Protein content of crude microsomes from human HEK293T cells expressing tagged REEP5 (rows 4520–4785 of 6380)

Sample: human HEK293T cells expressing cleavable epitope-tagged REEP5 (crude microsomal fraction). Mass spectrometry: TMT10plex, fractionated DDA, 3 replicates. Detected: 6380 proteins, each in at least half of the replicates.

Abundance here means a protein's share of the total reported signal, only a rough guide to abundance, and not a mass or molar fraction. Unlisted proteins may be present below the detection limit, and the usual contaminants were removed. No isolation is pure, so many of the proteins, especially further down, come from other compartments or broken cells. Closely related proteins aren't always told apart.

MICU2 (Calcium uptake protein 2, mitochondrial) [Q8IYU8]: 11 ppm; TRIP6 (Thyroid receptor-interacting protein 6) [Q15654]: 11 ppm; PDCD2L (Programmed cell death protein 2-like) [Q9BRP1]: 11 ppm; MCUR1 (Mitochondrial calcium uniporter regulator 1) [Q96AQ8]: 11 ppm; ATF2 (Cyclic AMP-dependent transcription factor ATF-2) [P15336]: 11 ppm; MED13L (Mediator of RNA polymerase II transcription subunit 13-like) [Q71F56]: 11 ppm; CPE (Carboxypeptidase E) [P16870]: 10 ppm; EDEM2 (ER degradation-enhancing alpha-mannosidase-like protein 2) [Q9BV94]: 10 ppm; NUDT15 (Nucleotide triphosphate diphosphatase NUDT15) [Q9NV35]: 10 ppm.
EPHA4 (Ephrin type-A receptor 4) [P54764]: 10 ppm; UCKL1 (Uridine-cytidine kinase-like 1) [Q9NWZ5]: 10 ppm; GPN1 (GPN-loop GTPase 1) [Q9HCN4]: 10 ppm; PLEKHH3 (Pleckstrin homology domain-containing family H member 3) [Q7Z736]: 10 ppm; AKT1S1 (Proline-rich AKT1 substrate 1) [Q96B36]: 10 ppm; NCK1 (SH2/SH3 adapter protein NCK1) [P16333]: 10 ppm; VTA1 (Vacuolar protein sorting-associated protein VTA1 homolog) [Q9NP79]: 10 ppm; VPS35L (VPS35 endosomal protein-sorting factor-like) [Q7Z3J2]: 10 ppm; RECQL4 (ATP-dependent DNA helicase Q4) [O94761]: 10 ppm.
PACS1 (Phosphofurin acidic cluster sorting protein 1) [Q6VY07]: 10 ppm; MAP1S (Microtubule-associated protein 1S) [Q66K74]: 10 ppm; RSRC2 (Arginine/serine-rich coiled-coil protein 2) [Q7L4I2]: 10 ppm; DOCK4 (Dedicator of cytokinesis protein 4) [Q8N1I0]: 10 ppm; SESN2 (Sestrin-2) [P58004]: 10 ppm; BABAM2 (BRISC and BRCA1-A complex member 2) [Q9NXR7]: 10 ppm; ARMC8 (Armadillo repeat-containing protein 8) [Q8IUR7]: 10 ppm; MSL1 (Male-specific lethal 1 homolog) [Q68DK7]: 10 ppm; PRPF18 (Pre-mRNA-splicing factor 18) [Q99633]: 10 ppm.
SCML2 (Sex comb on midleg-like protein 2) [Q9UQR0]: 10 ppm; SCARB1 (Scavenger receptor class B member 1) [Q8WTV0]: 10 ppm; PNMA8A (Paraneoplastic antigen-like protein 8A) [Q86V59]: 10 ppm; USP13 (Ubiquitin carboxyl-terminal hydrolase 13) [Q92995]: 10 ppm; PLCG2 (1-phosphatidylinositol 4,5-bisphosphate phosphodiesterase gamma-2) [P16885]: 10 ppm; DHX34 (Probable ATP-dependent RNA helicase DHX34) [Q14147]: 10 ppm; ACOT1 (Acyl-coenzyme A thioesterase 1) [Q86TX2]: 10 ppm; RMND1 (Required for meiotic nuclear division protein 1 homolog) [Q9NWS8]: 10 ppm; CDKN2AIP (CDKN2A-interacting protein) [Q9NXV6]: 10 ppm.
FHIT (Bis(5'-adenosyl)-triphosphatase) [P49789]: 10 ppm; TBX3 (T-box transcription factor TBX3) [O15119]: 10 ppm; ASAP2 (Arf-GAP with SH3 domain, ANK repeat and PH domain-containing protein 2) [O43150]: 10 ppm; NDUFC2 (NADH dehydrogenase [ubiquinone] 1 subunit C2) [O95298]: 10 ppm; PHACTR2 (Phosphatase and actin regulator 2) [O75167]: 10 ppm; ABCC10 (ATP-binding cassette sub-family C member 10) [Q5T3U5]: 10 ppm; SNX29 (Sorting nexin-29) [Q8TEQ0]: 10 ppm; ANKRD46 (Ankyrin repeat domain-containing protein 46) [Q86W74]: 10 ppm; NECAP2 (Adaptin ear-binding coat-associated protein 2) [Q9NVZ3]: 10 ppm.
MEGF8 (Multiple epidermal growth factor-like domains protein 8) [Q7Z7M0]: 10 ppm; JUND (Transcription factor JunD) [P17535]: 10 ppm; CEP83 (Centrosomal protein of 83 kDa) [Q9Y592]: 10 ppm; ZNF274 (Neurotrophin receptor-interacting factor homolog) [Q96GC6]: 10 ppm; REPIN1 (DNA-binding protein REPIN1) [Q9BWE0]: 10 ppm; CCDC136 (Coiled-coil domain-containing protein 136) [Q96JN2]: 10 ppm; ZFYVE19 (Abscission/NoCut checkpoint regulator) [Q96K21]: 10 ppm; SNRPGP15 (Putative small nuclear ribonucleoprotein G-like protein 15) [A8MWD9]: 10 ppm; CWC15 (Spliceosome-associated protein CWC15 homolog) [Q9P013]: 10 ppm.
LGMN (Legumain) [Q99538]: 10 ppm; PARVB (Beta-parvin) [Q9HBI1]: 10 ppm; HOMER2 (Homer protein homolog 2) [Q9NSB8]: 10 ppm; ITSN2 (Intersectin-2) [Q9NZM3]: 10 ppm; PSD3 (PH and SEC7 domain-containing protein 3) [Q9NYI0]: 10 ppm; AGGF1 (Angiogenic factor with G patch and FHA domains 1) [Q8N302]: 10 ppm; PC (Pyruvate carboxylase, mitochondrial) [P11498]: 10 ppm; MBTD1 (MBT domain-containing protein 1) [Q05BQ5]: 10 ppm; GPR107 (Protein GPR107) [Q5VW38]: 10 ppm.
PPP1R10 (Serine/threonine-protein phosphatase 1 regulatory subunit 10) [Q96QC0]: 10 ppm; DAAM2 (Disheveled-associated activator of morphogenesis 2) [Q86T65]: 10 ppm; HPS6 (BLOC-2 complex member HPS6) [Q86YV9]: 10 ppm; ARL15 (ADP-ribosylation factor-like protein 15) [Q9NXU5]: 10 ppm; C1D (Nuclear nucleic acid-binding protein C1D) [Q13901]: 10 ppm; FASTKD5 (FAST kinase domain-containing protein 5, mitochondrial) [Q7L8L6]: 10 ppm; SIRT5 (NAD-dependent protein deacylase sirtuin-5, mitochondrial) [Q9NXA8]: 9.9 ppm; RIMOC1 (RAB7A-interacting MON1-CCZ1 complex subunit 1) [A6NDU8]: 9.9 ppm; YIPF1 (Protein YIPF1) [Q9Y548]: 9.9 ppm.
HEATR5B (HEAT repeat-containing protein 5B) [Q9P2D3]: 9.9 ppm; TMEM65 (Transmembrane protein 65) [Q6PI78]: 9.9 ppm; BCOR (BCL-6 corepressor) [Q6W2J9]: 9.9 ppm; TMTC4 (Protein O-mannosyl-transferase TMTC4) [Q5T4D3]: 9.9 ppm; C15orf39 (Uncharacterized protein C15orf39) [Q6ZRI6]: 9.9 ppm; PEBP1 (Phosphatidylethanolamine-binding protein 1) [P30086]: 9.9 ppm; KDM1B (Lysine-specific histone demethylase 2) [Q8NB78]: 9.9 ppm; TXNDC15 (Thioredoxin domain-containing protein 15) [Q96J42]: 9.9 ppm; TSEN34 (tRNA-splicing endonuclease subunit Sen34) [Q9BSV6]: 9.9 ppm.
ORC4 (Origin recognition complex subunit 4) [O43929]: 9.9 ppm; TMEM9B (Transmembrane protein 9B) [Q9NQ34]: 9.9 ppm; ECI2 (Enoyl-CoA delta isomerase 2) [O75521]: 9.8 ppm; ZNF594 (Zinc finger protein 594) [Q96JF6]: 9.8 ppm; DCBLD1 (Discoidin, CUB and LCCL domain-containing protein 1) [Q8N8Z6]: 9.8 ppm; GPS2 (G protein pathway suppressor 2) [Q13227]: 9.8 ppm; ORC3 (Origin recognition complex subunit 3) [Q9UBD5]: 9.8 ppm; LZTR1 (Leucine-zipper-like transcriptional regulator 1) [Q8N653]: 9.8 ppm; LOXL2 (Lysyl oxidase homolog 2) [Q9Y4K0]: 9.8 ppm.
ARF6 (ADP-ribosylation factor 6) [P62330]: 9.8 ppm; IL1RAP (Interleukin-1 receptor accessory protein) [Q9NPH3]: 9.8 ppm; PSPH (Phosphoserine phosphatase) [P78330]: 9.8 ppm; PPP1R13B (Apoptosis-stimulating of p53 protein 1) [Q96KQ4]: 9.8 ppm; NEO1 (Neogenin) [Q92859]: 9.7 ppm; COMMD8 (COMM domain-containing protein 8) [Q9NX08]: 9.7 ppm; DNPEP (Aspartyl aminopeptidase) [Q9ULA0]: 9.7 ppm; YARS2 (Tyrosine--tRNA ligase, mitochondrial) [Q9Y2Z4]: 9.7 ppm; FECH (Ferrochelatase, mitochondrial) [P22830]: 9.7 ppm.
UBR2 (E3 ubiquitin-protein ligase UBR2) [Q8IWV8]: 9.7 ppm; ATG2B (Autophagy-related protein 2 homolog B) [Q96BY7]: 9.7 ppm; DCTN5 (Dynactin subunit 5) [Q9BTE1]: 9.7 ppm; TUBGCP5 (Gamma-tubulin complex component 5) [Q96RT8]: 9.7 ppm; CSGALNACT2 (Chondroitin sulfate N-acetylgalactosaminyltransferase 2) [Q8N6G5]: 9.7 ppm; NACC1 (Nucleus accumbens-associated protein 1) [Q96RE7]: 9.7 ppm; RABGAP1L (Rab GTPase-activating protein 1-like) [Q5R372]: 9.7 ppm; TMEM126A (Transmembrane protein 126A) [Q9H061]: 9.7 ppm; PCNX3 (Pecanex-like protein 3) [Q9H6A9]: 9.7 ppm.
NRP1 (Neuropilin-1) [O14786]: 9.6 ppm; TRIM32 (E3 ubiquitin-protein ligase TRIM32) [Q13049]: 9.6 ppm; NMRAL1 (NmrA-like family domain-containing protein 1) [Q9HBL8]: 9.6 ppm; SENP1 (Sentrin-specific protease 1) [Q9P0U3]: 9.6 ppm; GCLM (Glutamate--cysteine ligase regulatory subunit) [P48507]: 9.6 ppm; TICRR (Treslin) [Q7Z2Z1]: 9.6 ppm; GET4 (Golgi to ER traffic protein 4 homolog) [Q7L5D6]: 9.6 ppm; OTUD3 (OTU domain-containing protein 3) [Q5T2D3]: 9.6 ppm; SNAPC1 (snRNA-activating protein complex subunit 1) [Q16533]: 9.6 ppm.
AIDA (Axin interactor, dorsalization-associated protein) [Q96BJ3]: 9.6 ppm; QRSL1 (Glutamyl-tRNA(Gln) amidotransferase subunit A, mitochondrial) [Q9H0R6]: 9.6 ppm; SIPA1L3 (Signal-induced proliferation-associated 1-like protein 3) [O60292]: 9.6 ppm; CHCHD6 (MICOS complex subunit MIC25) [Q9BRQ6]: 9.5 ppm; ITGA4 (Integrin alpha-4) [P13612]: 9.5 ppm; BSDC1 (BSD domain-containing protein 1) [Q9NW68]: 9.5 ppm; MTMR3 (Phosphatidylinositol-3,5-bisphosphate 3-phosphatase MTMR3) [Q13615]: 9.5 ppm; SEC11C (Signal peptidase complex catalytic subunit SEC11C) [Q9BY50]: 9.5 ppm; APTX (Aprataxin) [Q7Z2E3]: 9.5 ppm.
COL4A2 (Collagen alpha-2(IV) chain) [P08572]: 9.5 ppm; TRAPPC11 (Trafficking protein particle complex subunit 11) [Q7Z392]: 9.5 ppm; DDX49 (Probable ATP-dependent RNA helicase DDX49) [Q9Y6V7]: 9.5 ppm; SEZ6L2 (Seizure 6-like protein 2) [Q6UXD5]: 9.5 ppm; ARPC5 (Actin-related protein 2/3 complex subunit 5) [O15511]: 9.5 ppm; ING3 (Inhibitor of growth protein 3) [Q9NXR8]: 9.5 ppm; TMEM132A (Transmembrane protein 132A) [Q24JP5]: 9.5 ppm; CD109 (CD109 antigen) [Q6YHK3]: 9.4 ppm; HAT1 (Histone acetyltransferase type B catalytic subunit) [O14929]: 9.4 ppm.
RB1 (Retinoblastoma-associated protein) [P06400]: 9.4 ppm; MORF4L1 (Mortality factor 4-like protein 1) [Q9UBU8]: 9.4 ppm; ATE1 (Arginyl-tRNA--protein transferase 1) [O95260]: 9.4 ppm; JMY (Junction-mediating and -regulatory protein) [Q8N9B5]: 9.4 ppm; SLAIN2 (SLAIN motif-containing protein 2) [Q9P270]: 9.4 ppm; RALGAPA1 (Ral GTPase-activating protein subunit alpha-1) [Q6GYQ0]: 9.4 ppm; PHACTR4 (Phosphatase and actin regulator 4) [Q8IZ21]: 9.4 ppm; BMPR2 (Bone morphogenetic protein receptor type-2) [Q13873]: 9.4 ppm; MMUT (Methylmalonyl-CoA mutase, mitochondrial) [P22033]: 9.4 ppm.
DSTYK (Dual serine/threonine and tyrosine protein kinase) [Q6XUX3]: 9.4 ppm; FDXR (NADPH:adrenodoxin oxidoreductase, mitochondrial) [P22570]: 9.4 ppm; KAT14 (Cysteine-rich protein 2-binding protein) [Q9H8E8]: 9.4 ppm; TWNK (Twinkle mtDNA helicase) [Q96RR1]: 9.4 ppm; EXOSC5 (Exosome complex component RRP46) [Q9NQT4]: 9.4 ppm; ACSL6 (Long-chain-fatty-acid--CoA ligase 6) [Q9UKU0]: 9.4 ppm; TPMT (Thiopurine S-methyltransferase) [P51580]: 9.3 ppm; POGZ (Pogo transposable element with ZNF domain) [Q7Z3K3]: 9.3 ppm; MEF2C (Myocyte-specific enhancer factor 2C) [Q06413]: 9.3 ppm.
D2HGDH (D-2-hydroxyglutarate dehydrogenase, mitochondrial) [Q8N465]: 9.3 ppm; HACD2 (Very-long-chain (3R)-3-hydroxyacyl-CoA dehydratase 2) [Q6Y1H2]: 9.3 ppm; RPRD1B (Regulation of nuclear pre-mRNA domain-containing protein 1B) [Q9NQG5]: 9.3 ppm; PHF14 (PHD finger protein 14) [O94880]: 9.3 ppm; ADGRL2 (Adhesion G protein-coupled receptor L2) [O95490]: 9.3 ppm; TRPM4 (Transient receptor potential cation channel subfamily M member 4) [Q8TD43]: 9.3 ppm; TCF12 (Transcription factor 12) [Q99081]: 9.3 ppm; AFAP1 (Actin filament-associated protein 1) [Q8N556]: 9.3 ppm; GMPR2 (GMP reductase 2) [Q9P2T1]: 9.3 ppm.
CAPNS1 (Calpain small subunit 1) [P04632]: 9.2 ppm; ZNF728 (Zinc finger protein 728) [P0DKX0]: 9.2 ppm; NBEAL1 (Neurobeachin-like protein 1) [Q6ZS30]: 9.2 ppm; MVK (Mevalonate kinase) [Q03426]: 9.2 ppm; TTF1 (Transcription termination factor 1) [Q15361]: 9.2 ppm; PPRC1 (Peroxisome proliferator-activated receptor gamma coactivator-related protein 1) [Q5VV67]: 9.2 ppm; RNF145 (RING finger protein 145) [Q96MT1]: 9.2 ppm; JADE3 (Protein Jade-3) [Q92613]: 9.2 ppm; ZNF354B (Zinc finger protein 354B) [Q96LW1]: 9.2 ppm.
NAA30 (N-alpha-acetyltransferase 30) [Q147X3]: 9.2 ppm; SH3PXD2A (SH3 and PX domain-containing protein 2A) [Q5TCZ1]: 9.2 ppm; TNFAIP1 (BTB/POZ domain-containing adapter for CUL3-mediated RhoA degradation protein 2) [Q13829]: 9.2 ppm; ATF7 (Cyclic AMP-dependent transcription factor ATF-7) [P17544]: 9.2 ppm; PARP4 (Protein mono-ADP-ribosyltransferase PARP4) [Q9UKK3]: 9.2 ppm; EHD2 (EH domain-containing protein 2) [Q9NZN4]: 9.2 ppm; ROR1 (Inactive tyrosine-protein kinase transmembrane receptor ROR1) [Q01973]: 9.2 ppm; ZNF888 (Zinc finger protein 888) [P0CJ79]: 9.2 ppm; FBN2 (Fibrillin-2) [P35556]: 9.2 ppm.
GNB1L (Guanine nucleotide-binding protein subunit beta-like protein 1) [Q9BYB4]: 9.2 ppm; TMUB2 (Transmembrane and ubiquitin-like domain-containing protein 2) [Q71RG4]: 9.1 ppm; GTPBP3 (5-taurinomethyluridine-[tRNA] synthase subunit GTPB3, mitochondrial) [Q969Y2]: 9.1 ppm; PSEN2 (Presenilin-2) [P49810]: 9.1 ppm; ADPRS (ADP-ribosylhydrolase ARH3) [Q9NX46]: 9.1 ppm; ALDH1L2 (Mitochondrial 10-formyltetrahydrofolate dehydrogenase) [Q3SY69]: 9.1 ppm; SNAPC3 (snRNA-activating protein complex subunit 3) [Q92966]: 9.1 ppm; HSF2 (Heat shock factor protein 2) [Q03933]: 9 ppm; RDH13 (Retinol dehydrogenase 13) [Q8NBN7]: 9 ppm.
ECD (Protein ecdysoneless homolog) [O95905]: 9 ppm; AGO3 (Protein argonaute-3) [Q9H9G7]: 9 ppm; SHC1 (SHC-transforming protein 1) [P29353]: 9 ppm; MTMR12 (Myotubularin-related protein 12) [Q9C0I1]: 9 ppm; MLX (Max-like protein X) [Q9UH92]: 9 ppm; CIAO2B (Cytosolic iron-sulfur assembly component 2B) [Q9Y3D0]: 9 ppm; TRMT2A (tRNA (uracil-5-)-methyltransferase homolog A) [Q8IZ69]: 9 ppm; SKA1 (SKA complex subunit 1) [Q96BD8]: 9 ppm; CDC20 (Cell division cycle protein 20 homolog) [Q12834]: 9 ppm.
ZNF511 (Zinc finger protein 511) [Q8NB15]: 9 ppm; YRDC (Threonylcarbamoyl-AMP synthase) [Q86U90]: 8.9 ppm; IL17RA (Interleukin-17 receptor A) [Q96F46]: 8.9 ppm; PRCC (Proline-rich protein PRCC) [Q92733]: 8.9 ppm; PRKRIP1 (PRKR-interacting protein 1) [Q9H875]: 8.9 ppm; NARS2 (Asparaginyl-tRNA synthetase) [Q96I59]: 8.9 ppm; MGST1 (Microsomal glutathione S-transferase 1) [P10620]: 8.9 ppm; TOP3A (DNA topoisomerase 3-alpha) [Q13472]: 8.9 ppm; CTU2 (Cytoplasmic tRNA 2-thiolation protein 2) [Q2VPK5]: 8.9 ppm.
PTGR3 (Prostaglandin reductase 3) [Q8N4Q0]: 8.9 ppm; PGP (Glycerol-3-phosphate phosphatase) [A6NDG6]: 8.9 ppm; CNTLN (Centlein) [Q9NXG0]: 8.9 ppm; MAD2L1BP (MAD2L1-binding protein) [Q15013]: 8.9 ppm; NR3C1 (Glucocorticoid receptor) [P04150]: 8.9 ppm; LRSAM1 (E3 ubiquitin-protein ligase LRSAM1) [Q6UWE0]: 8.9 ppm; ZNF28 (Zinc finger protein 28) [P17035]: 8.9 ppm; UQCRQ (Cytochrome b-c1 complex subunit 8) [O14949]: 8.9 ppm; ATP8A1 (Phospholipid-transporting ATPase IA) [Q9Y2Q0]: 8.8 ppm.
VASP (Vasodilator-stimulated phosphoprotein) [P50552]: 8.8 ppm; FAM241A (Uncharacterized protein FAM241A) [Q8N8J7]: 8.8 ppm; GCC1 (GRIP and coiled-coil domain-containing protein 1) [Q96CN9]: 8.8 ppm; RANGRF (Ran guanine nucleotide release factor) [Q9HD47]: 8.8 ppm; PWWP2A (PWWP domain-containing protein 2A) [Q96N64]: 8.8 ppm; SETMAR (Histone-lysine N-methyltransferase SETMAR) [Q53H47]: 8.8 ppm; HAGH (Hydroxyacylglutathione hydrolase, mitochondrial) [Q16775]: 8.8 ppm; ANKS1A (Ankyrin repeat and SAM domain-containing protein 1A) [Q92625]: 8.8 ppm; CDS2 (Phosphatidate cytidylyltransferase 2) [O95674]: 8.8 ppm.
GFM2 (Ribosome-releasing factor 2, mitochondrial) [Q969S9]: 8.8 ppm; SPON1 (Spondin-1) [Q9HCB6]: 8.8 ppm; NADK2 (NAD kinase 2, mitochondrial) [Q4G0N4]: 8.7 ppm; TSEN54 (tRNA-splicing endonuclease subunit Sen54) [Q7Z6J9]: 8.7 ppm; TBC1D24 (TBC1 domain family member 24) [Q9ULP9]: 8.7 ppm; CRAT (Carnitine O-acetyltransferase) [P43155]: 8.7 ppm; ATAD5 (ATPase family AAA domain-containing protein 5) [Q96QE3]: 8.7 ppm; ZNF830 (Zinc finger protein 830) [Q96NB3]: 8.7 ppm; H1-5 (Histone H1.5) [P16401]: 8.7 ppm.
ANKRD13A (Ankyrin repeat domain-containing protein 13A) [Q8IZ07]: 8.7 ppm; CHUK (Inhibitor of nuclear factor kappa-B kinase subunit alpha) [O15111]: 8.7 ppm; ARRB1 (Beta-arrestin-1) [P49407]: 8.7 ppm; ACTR10 (Actin-related protein 10) [Q9NZ32]: 8.7 ppm; MEX3B (RNA-binding protein MEX3B) [Q6ZN04]: 8.7 ppm; ZNF618 (Zinc finger protein 618) [Q5T7W0]: 8.7 ppm; CCDC14 (Coiled-coil domain-containing protein 14) [Q49A88]: 8.7 ppm; JADE1 (Protein Jade-1) [Q6IE81]: 8.7 ppm; USP22 (Ubiquitin carboxyl-terminal hydrolase 22) [Q9UPT9]: 8.7 ppm.
SPICE1 (Spindle and centriole-associated protein 1) [Q8N0Z3]: 8.7 ppm; PIK3C3 (Phosphatidylinositol 3-kinase catalytic subunit type 3) [Q8NEB9]: 8.7 ppm; KMT2D (Histone-lysine N-methyltransferase 2D) [O14686]: 8.6 ppm; FSD1 (Fibronectin type III and SPRY domain-containing protein 1) [Q9BTV5]: 8.6 ppm; MPG (DNA-3-methyladenine glycosylase) [P29372]: 8.6 ppm; BCL9 (B-cell CLL/lymphoma 9 protein) [O00512]: 8.6 ppm; CCDC85C (Coiled-coil domain-containing protein 85C) [A6NKD9]: 8.6 ppm; ARHGAP21 (Rho GTPase-activating protein 21) [Q5T5U3]: 8.6 ppm; RCC1L (RCC1-like G exchanging factor-like protein) [Q96I51]: 8.6 ppm.
CECR2 (Chromatin remodeling regulator CECR2) [Q9BXF3]: 8.6 ppm; RIMS4 (Regulating synaptic membrane exocytosis protein 4) [Q9H426]: 8.6 ppm; DENND11 (DENN domain-containing protein 11) [A4D1U4]: 8.6 ppm; WDR89 (WD repeat-containing protein 89) [Q96FK6]: 8.6 ppm; N4BP2L2 (NEDD4-binding protein 2-like 2) [Q92802]: 8.6 ppm; TRIOBP (TRIO and F-actin-binding protein) [Q9H2D6]: 8.6 ppm; POLB (DNA polymerase beta) [P06746]: 8.6 ppm; INTS12 (Integrator complex subunit 12) [Q96CB8]: 8.6 ppm; C12orf57 (Protein C10) [Q99622]: 8.6 ppm.
GPT2 (Alanine aminotransferase 2) [Q8TD30]: 8.6 ppm; SLC44A1 (Choline transporter-like protein 1) [Q8WWI5]: 8.5 ppm; TMEM168 (Transmembrane protein 168) [Q9H0V1]: 8.5 ppm; LRRC41 (Leucine-rich repeat-containing protein 41) [Q15345]: 8.5 ppm; PIAS1 (E3 SUMO-protein ligase PIAS1) [O75925]: 8.5 ppm.